# Salmo salar Echinoderm microtubule-associated protein-like 2 isoform X1 (LOC100380674)

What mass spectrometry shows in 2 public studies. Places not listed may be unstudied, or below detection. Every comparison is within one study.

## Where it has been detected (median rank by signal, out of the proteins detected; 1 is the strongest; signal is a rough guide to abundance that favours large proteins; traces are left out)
• skin mucus [no. 520 of 860 (1 study)]
• pituitary gland [no. 2900 of 9400 (1 study)]
• medulla oblongata [no. 3300 of 9100 (1 study)]
• telencephalon [no. 3700 of 9700 (1 study)]
• optic tectum [no. 4700 of 9400 (1 study)]
• cerebellum [no. 5600 of 9300 (1 study)]